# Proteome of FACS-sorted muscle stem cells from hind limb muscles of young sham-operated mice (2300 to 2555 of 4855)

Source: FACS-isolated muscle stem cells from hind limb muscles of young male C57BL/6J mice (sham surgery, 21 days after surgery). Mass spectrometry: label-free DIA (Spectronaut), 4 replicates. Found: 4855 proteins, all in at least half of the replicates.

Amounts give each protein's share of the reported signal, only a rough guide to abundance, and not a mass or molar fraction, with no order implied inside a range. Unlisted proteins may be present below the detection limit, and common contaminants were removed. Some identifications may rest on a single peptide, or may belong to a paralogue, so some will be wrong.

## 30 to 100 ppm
gene,protein_name
Aak1,AP2-associated protein kinase 1
Abcb8,Mitochondrial potassium channel ATP-binding subunit
Abce1,ATP-binding cassette sub-family E member 1
Acy1,Aminoacylase-1
Adam17,Disintegrin and metalloproteinase domain-containing protein 17
Adgre5,Adhesion G protein-coupled receptor E5
Adrm1,Proteasomal ubiquitin receptor ADRM1
Adss1,Adenylosuccinate synthetase isozyme 1
Agfg1,Arf-GAP domain and FG repeat-containing protein 1
Agpat1,1-acyl-sn-glycerol-3-phosphate acyltransferase alpha
Aif1l,Allograft inflammatory factor 1-like
Aimp2,Aminoacyl tRNA synthase complex-interacting multifunctional protein 2
Akr1b8,Aldose reductase-related protein 2
Ap1s2,AP-1 complex subunit sigma-2
Apip,Methylthioribulose-1-phosphate dehydratase
Arhgap10,Rho GTPase-activating protein 10
Arhgap17,Rho GTPase-activating protein 17
Ash2l,Set1/Ash2 histone methyltransferase complex subunit ASH2
Atrx,Transcriptional regulator ATRX
Aup1,Lipid droplet-regulating VLDL assembly factor AUP1
Bag6,Large proline-rich protein BAG6
Bccip,BRCA2 and CDKN1A-interacting protein
Bckdhb,"2-oxoisovalerate dehydrogenase subunit beta, mitochondrial"
Bles03,UPF0696 protein C11orf68 homolog
Cacng1,Voltage-dependent calcium channel gamma-1 subunit
Cd2bp2,CD2 antigen cytoplasmic tail-binding protein 2
Cdk5,Cyclin-dependent kinase 5
Cebpb,CCAAT/enhancer-binding protein beta
Cers2,Ceramide synthase 2
Cfap20,Cilia- and flagella-associated protein 20
Champ1,Chromosome alignment-maintaining phosphoprotein 1
Ckap5,Cytoskeleton-associated protein 5
Clasp2,CLIP-associating protein 2
Cnpy3,Protein canopy homolog 3
Cnpy4,Protein canopy homolog 4
Col28a1,Collagen alpha-1(XXVIII) chain
Coq7,"NADPH-dependent 3-demethoxyubiquinone 3-hydroxylase, mitochondrial"
Creld1,Protein disulfide isomerase Creld1
Csnk2b,Casein kinase II subunit beta
Cstf2,Cleavage stimulation factor subunit 2
Ctdp1,RNA polymerase II subunit A C-terminal domain phosphatase
Cul2,Cullin-2
Cux1,Homeobox protein cut-like 1
Cxxc5,CXXC-type zinc finger protein 5
Daam1,Disheveled-associated activator of morphogenesis 1
Dbf4,Protein DBF4 homolog A
Dcaf7,DDB1- and CUL4-associated factor 7
Ddx47,Probable ATP-dependent RNA helicase DDX47
Dhdh,"Trans-1,2-dihydrobenzene-1,2-diol dehydrogenase"
Dhrs4,Dehydrogenase/reductase SDR family member 4
Dnajb4,DnaJ homolog subfamily B member 4
Dpp7,Dipeptidyl peptidase 2
Drp2,Dystrophin-related protein 2
Dsc2,Desmocollin-2
Eif3k,Eukaryotic translation initiation factor 3 subunit K
Eif3m,Eukaryotic translation initiation factor 3 subunit M
Eif6,Eukaryotic translation initiation factor 6
Enoph1,Enolase-phosphatase E1
Ensa,Alpha-endosulfine
Eny2,Transcription and mRNA export factor ENY2
Epb41,Protein 4.1
Eps15,Epidermal growth factor receptor substrate 15
Fdxr,"NADPH:adrenodoxin oxidoreductase, mitochondrial"
Fen1,Flap endonuclease 1
Flii,Protein flightless-1 homolog
Foxk1,Forkhead box protein K1
Gaa,Lysosomal alpha-glucosidase
Galnt2,Polypeptide N-acetylgalactosaminyltransferase 2
Gatad2a,Transcriptional repressor p66 alpha
Gatd1,Glutamine amidotransferase-like class 1 domain-containing protein 1
Gclc,Glutamate--cysteine ligase catalytic subunit
Glrx,Glutaredoxin-1
Gnl3,Guanine nucleotide-binding protein-like 3
Gns,N-acetylglucosamine-6-sulfatase
Golim4,Golgi integral membrane protein 4
Golph3l,Golgi phosphoprotein 3-like
Gpatch11,G patch domain-containing protein 11
Gpx8,Probable glutathione peroxidase 8
Gsk3b,Glycogen synthase kinase-3 beta
Gtf2b,Transcription initiation factor IIB
Gtf3c5,General transcription factor 3C polypeptide 5
Gtpbp1,GTP-binding protein 1
Gulp1,PTB domain-containing engulfment adapter protein 1
Gyg1,Glycogenin-1
H3-5/H3-3a,Histone H3.3C
Hdhd2,Haloacid dehalogenase-like hydrolase domain-containing protein 2
Hhatl,Protein-cysteine N-palmitoyltransferase HHAT-like protein
Hmg20a,High mobility group protein 20A
Hras,GTPase HRas
Hypk,Huntingtin-interacting protein K
Ifi205b,Interferon-activable protein 205-B
Ift57,Intraflagellar transport protein 57 homolog
Igbp1,Immunoglobulin-binding protein 1
Imp3,U3 small nucleolar ribonucleoprotein protein IMP3
Inpp1,Inositol polyphosphate 1-phosphatase
Irf3,Interferon regulatory factor 3
Isg20l2,Interferon-stimulated 20 kDa exonuclease-like 2
Isoc2a,Isochorismatase domain-containing protein 2A
Itgb4,Integrin beta-4
Jam3,Junctional adhesion molecule C
Kyat3,Kynurenine--oxoglutarate transaminase 3
Lamtor1,Ragulator complex protein LAMTOR1
Lancl2,LanC-like protein 2
Lclat1,Lysocardiolipin acyltransferase 1
Lrrfip2,Leucine-rich repeat flightless-interacting protein 2
Lsm12,Protein LSM12
Lsm7,U6 snRNA-associated Sm-like protein LSm7
Luzp1,Leucine zipper protein 1
Mad1l1,Mitotic spindle assembly checkpoint protein MAD1
Mafk,Transcription factor MafK
Mak16,Protein MAK16 homolog
Man2c1,Alpha-mannosidase 2C1
Marcksl1,MARCKS-related protein
Mcm3ap,Germinal-center associated nuclear protein
Mcts1,Malignant T-cell-amplified sequence 1
Mepce,7SK snRNA methylphosphate capping enzyme
Mia3,Transport and Golgi organization protein 1 homolog
Micos13,MICOS complex subunit MIC13
Micu2,"Calcium uptake protein 2, mitochondrial"
Mmgt1,ER membrane protein complex subunit 5
Mpdu1,Mannose-P-dolichol utilization defect 1 protein
Mtnd1,NADH-ubiquinone oxidoreductase chain 1
Myo1e,Unconventional myosin-Ie
Naa50,N-alpha-acetyltransferase 50
Ncoa1,Nuclear receptor coactivator 1
Ncor2,Nuclear receptor corepressor 2
Ndufaf2,NADH dehydrogenase [ubiquinone] 1 alpha subcomplex assembly factor 2
Nemp1,Nuclear envelope integral membrane protein 1
Nif3l1,NIF3-like protein 1
Nop2,28S rRNA (cytosine-C(5))-methyltransferase
Npc2,NPC intracellular cholesterol transporter 2
Nr2f2,COUP transcription factor 2
Nrf1,Nuclear respiratory factor 1
Nsmce3,Non-structural maintenance of chromosomes element 3 homolog
Nt5c,"5'(3')-deoxyribonucleotidase, cytosolic type"
Nudcd1,NudC domain-containing protein 1
Nudt5,ADP-sugar pyrophosphatase
Osbp,Oxysterol-binding protein 1
Osgep,tRNA N6-adenosine threonylcarbamoyltransferase
P4ha2,Prolyl 4-hydroxylase subunit alpha-2
Pald1,Paladin
Pcif1,mRNA (2'-O-methyladenosine-N(6)-)-methyltransferase
Pdcd11,Protein RRP5 homolog
Pde6d,"Retinal rod rhodopsin-sensitive cGMP 3',5'-cyclic phosphodiesterase subunit delta"
Pes1,Pescadillo homolog
Pfkp,"ATP-dependent 6-phosphofructokinase, platelet type"
Phip,PH-interacting protein
Phldb1,Pleckstrin homology-like domain family B member 1
Pik3r1,Phosphatidylinositol 3-kinase regulatory subunit alpha
Pir,Pirin
Plcb3,"1-phosphatidylinositol 4,5-bisphosphate phosphodiesterase beta-3"
Plcl1,Inactive phospholipase C-like protein 1
Plod3,Multifunctional procollagen lysine hydroxylase and glycosyltransferase LH3
Poc5,Centrosomal protein POC5
Polr2i,DNA-directed RNA polymerase II subunit RPB9
Polr2l,"DNA-directed RNA polymerases I, II, and III subunit RPABC5"
Ppil4,Peptidyl-prolyl cis-trans isomerase-like 4
Ppm1a,Protein phosphatase 1A
Ppm1b,Protein phosphatase 1B
Ppp2r5a,Serine/threonine-protein phosphatase 2A 56 kDa regulatory subunit alpha isoform
Ppp2r5e,Serine/threonine-protein phosphatase 2A 56 kDa regulatory subunit epsilon isoform
Ppp4r3a,Serine/threonine-protein phosphatase 4 regulatory subunit 3A
Ppp6r3,Serine/threonine-protein phosphatase 6 regulatory subunit 3
Prkaa1,5'-AMP-activated protein kinase catalytic subunit alpha-1
Prkra,Interferon-inducible double-stranded RNA-dependent protein kinase activator A
Prpf38b,Pre-mRNA-splicing factor 38B
Prps1,Ribose-phosphate pyrophosphokinase 1
Prr14,Proline-rich protein 14
Prrc2a,Protein PRRC2A
Prx,Periaxin
Psat1,Phosphoserine aminotransferase
Ptpn1,Tyrosine-protein phosphatase non-receptor type 1
Pus1,Pseudouridylate synthase 1 homolog
Q80X32,UPF0461 protein C5orf24 homolog
Qtrt1,Queuine tRNA-ribosyltransferase catalytic subunit 1
Rab13,Ras-related protein Rab-13
Rab22a,Ras-related protein Rab-22A
Rab23,Ras-related protein Rab-23
Rabggtb,Geranylgeranyl transferase type-2 subunit beta
Rap2b,Ras-related protein Rap-2b
Rbbp5,Retinoblastoma-binding protein 5
Rbm26,RNA-binding protein 26
Rbms3,"RNA-binding motif, single-stranded-interacting protein 3"
Rbpj,Recombining binding protein suppressor of hairless
Rell1,RELT-like protein 1
Rigi,Antiviral innate immune response receptor RIG-I
Rnaseh2b,Ribonuclease H2 subunit B
Rnf25,E3 ubiquitin-protein ligase RNF25
Rpl22l1,Ribosomal protein eL22-like 1
Rpl32,Large ribosomal subunit protein eL32
Rpl36,Large ribosomal subunit protein eL36
Rpp30,Ribonuclease P protein subunit p30
Rras2,Ras-related protein R-Ras2
Rrs1,Ribosome biogenesis regulatory protein homolog
Rxrb,Retinoic acid receptor RXR-beta
Sbspon,Somatomedin-B and thrombospondin type-1 domain-containing protein
Sco1,"Protein SCO1 homolog, mitochondrial"
Scrn3,Secernin-3
Sdf2,Stromal cell-derived factor 2
Sec13,Protein SEC13 homolog
Sipa1,Signal-induced proliferation-associated protein 1
Slc35b2,Adenosine 3'-phospho 5'-phosphosulfate transporter 1
Slc7a5,Large neutral amino acids transporter small subunit 1
Smad5,Mothers against decapentaplegic homolog 5
Smarcd3,SWI/SNF-related matrix-associated actin-dependent regulator of chromatin subfamily D member 3
Smpx,Small muscular protein
Sord,Sorbitol dehydrogenase
Spag9,C-Jun-amino-terminal kinase-interacting protein 4
Spryd7,SPRY domain-containing protein 7
Srp54,Signal recognition particle subunit SRP54
Srp9,Signal recognition particle 9 kDa protein
Ssu72,RNA polymerase II subunit A C-terminal domain phosphatase SSU72
Stk3,Serine/threonine-protein kinase 3
Stub1,E3 ubiquitin-protein ligase CHIP
Sumo3,Small ubiquitin-related modifier 3
Swi5,DNA repair protein SWI5 homolog
Syap1,Synapse-associated protein 1
Tamm41,"Phosphatidate cytidylyltransferase, mitochondrial"
Taok3,Serine/threonine-protein kinase TAO3
Tbc1d1,TBC1 domain family member 1
Timm17b,Mitochondrial import inner membrane translocase subunit Tim17-B
Tmed5,Transmembrane emp24 domain-containing protein 5
Tmem106b,Transmembrane protein 106B
Tmem19,Transmembrane protein 19
Tmem258,Dolichyl-diphosphooligosaccharide--protein glycosyltransferase subunit TMEM258
Tmem30a,Cell cycle control protein 50A
Tmem35a,Novel acetylcholine receptor chaperone
Tmem38a,Trimeric intracellular cation channel type A
Tmem65,Transmembrane protein 65
Tns3,Tensin-3
Tollip,Toll-interacting protein
Tomm34,Mitochondrial import receptor subunit TOM34
Tor1b,Torsin-1B
Tpp2,Tripeptidyl-peptidase 2
Trmt112,Multifunctional methyltransferase subunit TRM112-like protein
Trmt5,tRNA (guanine(37)-N(1))-methyltransferase
Ttll12,Tubulin--tyrosine ligase-like protein 12
Twf2,Twinfilin-2
Uap1l1,UDP-N-acetylhexosamine pyrophosphorylase-like protein 1
Ube3a,Ubiquitin-protein ligase E3A
Ubqln1,Ubiquilin-1
Ufl1,E3 UFM1-protein ligase 1
Utp25,U3 small nucleolar RNA-associated protein 25 homolog
Vat1l,Synaptic vesicle membrane protein VAT-1 homolog-like
Vps25,Vacuolar protein-sorting-associated protein 25
Vta1,Vacuolar protein sorting-associated protein VTA1 homolog
Wdr18,WD repeat-containing protein 18
Wdr46,WD repeat-containing protein 46
Wdr48,WD repeat-containing protein 48
Wdr70,WD repeat-containing protein 70
Wtap,Pre-mRNA-splicing regulator WTAP
Xpnpep1,Xaa-Pro aminopeptidase 1
Yipf4,Protein YIPF4
Ythdf1,YTH domain-containing family protein 1
Zc3h11a,Zinc finger CCCH domain-containing protein 11A
Znf593,Zinc finger protein 593